# CELE_T19B10.2 (DUF19 domain-containing protein) in Caenorhabditis elegans

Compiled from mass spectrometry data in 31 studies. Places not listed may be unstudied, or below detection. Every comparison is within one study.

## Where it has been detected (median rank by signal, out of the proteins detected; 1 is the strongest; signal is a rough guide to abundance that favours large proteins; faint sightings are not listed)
  larva | no. 260 of 3300 (1 study)
  dauer larva | no. 350 of 3100 (1 study)
  whole animal | no. 430 of 4700 (4 studies, 130 to 800)
  L4 larva | no. 280 of 1700 (1 study)
  whole body | no. 470 of 3300 (8 studies, middle half 320 to 670)
  young adult | no. 450 of 3000 (4 studies, 300 to 590)
  whole organism | no. 720 of 4100 (6 studies, 470 to 1300)
  embryo | no. 580 of 1900 (1 study)
  adult worm | no. 630 of 2100 (1 study)
  whole worm | no. 700 of 1400 (1 study)
  gonad | no. 1300 of 2700 (1 study)

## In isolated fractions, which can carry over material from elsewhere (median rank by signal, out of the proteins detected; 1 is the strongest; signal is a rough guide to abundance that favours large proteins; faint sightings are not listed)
  whole-animal lysate, soluble fraction | no. 78 of 4000 (1 study)
  larva, soluble fraction | no. 130 of 790 (1 study)

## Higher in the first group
  adult day 10 vs adult day 1, in single whole adult Caenorhabditis elegans worms: 4.6-fold (n=10)
  adult day 5 vs adult day 1, in single whole adult Caenorhabditis elegans worms: 2.1-fold (n=11)
  adult day 10 vs adult day 5, in single whole adult Caenorhabditis elegans worms: 2.1-fold (n=10)
  day 5 vs day 1 of adulthood, wild type, in whole adult C. elegans worms: 2.1-fold (n=4)
  day 15 vs day 1 of adulthood, wild type, in whole adult C. elegans worms: 1.8-fold (n=4)
  ncl-1 RNAi vs control RNAi at adult day 12, in whole adult Caenorhabditis elegans worms fed E. coli HT115: 1.7-fold (n=5)
  adult day 12 vs adult day 2, both control RNAi, in whole adult Caenorhabditis elegans worms fed E. coli HT115: 2.9-fold (n=5)
  metformin (100 mM) vs untreated, in wild-type worms, in whole wild-type Caenorhabditis elegans worms grown on E. coli: 1.7-fold (n=3)

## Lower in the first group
  added Sip1 vs no added chaperone, in insoluble fraction of lysate from non-synchronized hsp-17 deletion Caenorhabditis elegans heated at 37 °C: 6.3-fold (n=4)
  tif-1A RNAi vs control RNAi at adult day 12, in whole adult Caenorhabditis elegans worms fed E. coli HT115: 1.7-fold (n=5)
  vhl-1(ok161) mutant vs wild type, in young adult Caenorhabditis elegans worms: 2.3-fold (n=3)

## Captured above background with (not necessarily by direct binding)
  GCN-1 pull-down vs N2 control, in GFP-Trap pull-downs from Caenorhabditis elegans: 7.4-fold (n=3)